Title: Hbb-b2 (Hemoglobin subunit beta-2) in Mus musculus

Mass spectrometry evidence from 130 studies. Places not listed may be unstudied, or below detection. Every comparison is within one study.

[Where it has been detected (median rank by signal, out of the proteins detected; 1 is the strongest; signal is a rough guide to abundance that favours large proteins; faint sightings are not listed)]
cerebral microvessels  #2 of 2300 (1 study)
neuroblastoma tumor  #7 of 8200 (2 studies, 5 to 9)
blood plasma (Mus musculus with Candida albicans)  #2 of 450 (1 study)
lung tumor  #8 of 4400 (1 study)
cochlea  #5 of 1300 (1 study)
spleen  #24 of 8100 (5 studies, 1 to 3900)
ear dermis  #15 of 2000 (1 study)
aorta  #16 of 1900 (3 studies, 4 to 530)
lung  #25 of 4000 (9 studies, middle half 9 to 400)
colon (Mus musculus with Citrobacter rodentium)  #31 of 4700 (1 study)
heart left ventricle  #30 of 1500 (3 studies, 25 to 3100)
heart infarct border zone  #42 of 2900 (1 study)
back skin  #53 of 3600 (1 study)
pancreas  #40 of 1800 (4 studies, 5 to 410)
tendon  #73 of 3600 (1 study)
rectus femoris muscle  #67 of 2700 (1 study)
brainstem  #100 of 3300 (1 study)
neocortex  #130 of 5100 (1 study)
glomerulus  #160 of 7400 (2 studies, 95 to 220)
liver  #130 of 4400 (30 studies, middle half 44 to 1000)
ileum  #83 of 1600 (1 study)
spinal cord  #120 of 2100 (2 studies, 31 to 220)
amniotic fluid  #74 of 530 (1 study)
kidney glomerulus  #300 of 8800 (1 study)
blood plasma  #98 of 760 (9 studies, middle half 37 to 160)
muscle-tendon junction  #220 of 3400 (1 study)
ventral tegmental area  #180 of 1700 (1 study)
testis  #290 of 4400 (7 studies, 53 to 850)
striatum  #300 of 3800 (4 studies, 65 to 2500)
lacrimal gland  #180 of 1500 (1 study)
nucleus accumbens  #250 of 1500 (2 studies, 220 to 280)
lung neutrophils  #400 of 3800 (1 study)
intestinal crypts  #440 of 4100 (1 study)
urinary catheter (Mus musculus with Enterococcus faecalis)  #89 of 140 (1 study)
femur  #500 of 3700 (2 studies, 480 to 530)
forearm bone  #720 of 6400 (1 study)
pelvis  #710 of 6100 (1 study)
quadriceps muscle  #600 of 3100 (1 study)
brown adipose tissue  #700 of 3600 (4 studies, 23 to 3800)
forepaw  #720 of 3500 (1 study)
posterior presomitic mesoderm  #1200 of 7400 (1 study)
calvaria  #1100 of 4600 (1 study)
anterior presomitic mesoderm  #1500 of 7500 (1 study)
extensor digitorum longus muscle  #850 of 1600 (1 study)
somites  #1900 of 7500 (1 study)
bone marrow neutrophils  #1300 of 3400 (1 study)
aortic root  #1100 of 2400 (1 study)
embryo  #1700 of 5700 (1 study)
podocytes  #1400 of 3500 (1 study)
cortical GFP-negative cells  #1400 of 3200 (1 study)
urine  #1100 of 2000 (1 study)
diaphragm  #2000 of 6100 (1 study)
sperm  #1700 of 3800 (2 studies)
subcutaneous white adipose tissue  #2300 of 6900 (2 studies, 4 to 4600)
small intestine epithelium  #2000 of 4900 (1 study)
muscle  #1700 of 3500 (1 study)
hypothalamus  #2300 of 6300 (2 studies, 510 to 4100)
epididymal white adipose tissue  #2300 of 5900 (2 studies, 1200 to 3400)
mammary xenograft tumor (Homo sapiens with Mus musculus)  #3200 of 8100 (1 study)
cortico-hippocampal neurons  #2300 of 3800 (1 study)
glomerular endothelial cells  #2400 of 4000 (1 study)
forebrain  #4000 of 7600 (1 study)
embryo head  #4200 of 7400 (1 study)
ovary  #3900 of 5900 (1 study)
head  #4000 of 5800 (1 study)

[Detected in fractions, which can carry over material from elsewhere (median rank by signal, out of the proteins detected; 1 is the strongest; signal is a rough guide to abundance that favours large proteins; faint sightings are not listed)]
blood serum, extracellular vesicles (Mus musculus with Leishmania infantum)  #8 of 280 (1 study)
blood plasma, extracellular vesicles  #85 of 1500 (3 studies, 4 to 330)
inferior colliculus, synaptosome-enriched P2 fraction  #190 of 4700 (1 study)
gastrocnemius muscle, soluble fraction  #190 of 4300 (1 study)
brain, synaptoneurosomes  #210 of 4300 (1 study)
HEp3 xenograft tumor, extracellular matrix (Homo sapiens with Mus musculus)  #51 of 180 (1 study)
blood serum, depleted of abundant proteins  #78 of 380 (2 studies, 28 to 130)
tail tendon, high salt/SDS extract  #190 of 1100 (1 study)
skeletal muscle, myofibrillar fraction  #180 of 1100 (1 study)
blood serum, VLDL  #190 of 960 (1 study)
striatum, extracellular vesicles  #220 of 790 (1 study)

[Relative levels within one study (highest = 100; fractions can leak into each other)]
tendon 100, skeletal muscle 78, muscle-tendon junction 38
liver 100, kidney 87, brain 36

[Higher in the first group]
DTT/ACN-treated serum of adult male DBA/2 mice | malaria-associated ARDS at 7 days post-infection vs uninfected control | 2.8× (n=4)
mitochondria isolated from liver of adult C3H/HeJ mice | DEN-induced tumor vs saline-treated liver | 2× (n=8)
liver of BALB/c nude mice | SEKI melanoma xenograft cachexia vs tumour-free controls, females | 1.5× (n=2)
testis of 11-month-old male mice | human aromatase overexpression (AROM+) vs wild type | 3.9× (n=3)
24 h urine collections from adult LRP2(fl/fl);apoE-Cre mice | proximal tubule megalin deletion vs Cre-negative control, before cardiac arrest and CPR | 3.9× (n=2)

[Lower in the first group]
amniotic fluid of mouse fetuses | day 17 vs day 11 | 30× (n=3)
cochleae of male BALB/c mice vs cochleae of adult male BALB/c mice | neonatal vs normal-hearing adult | 3.3× (n=3)
epididymal visceral white adipose tissue of mice | 8 weeks high-fat diet vs 8 weeks regular chow | 5.9× (n=5)
epididymal visceral white adipose tissue of mice | 4 weeks high-fat diet then 4 weeks chow vs 8 weeks regular chow | 3.6× (n=5)

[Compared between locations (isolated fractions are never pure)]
Mus musculus | GFP-positive interneurons vs GFP-negative cells, both from sham mice | 3.8× lower (n=6)
Mus musculus | GFP-positive interneurons vs GFP-negative cells, both sham | 2.8× higher (n=6)
Mus musculus | kidney vs brain | 2.4× higher (n=2)
Mus musculus | liver vs brain | 2.8× higher (n=2)
Mus musculus | outer nuclear layer vs photoreceptor segments, in control mice | 15× higher (n=6)
soleus muscle of mice, dissected into parts | tendon vs muscle-tendon junction | 2.5× higher (n=4)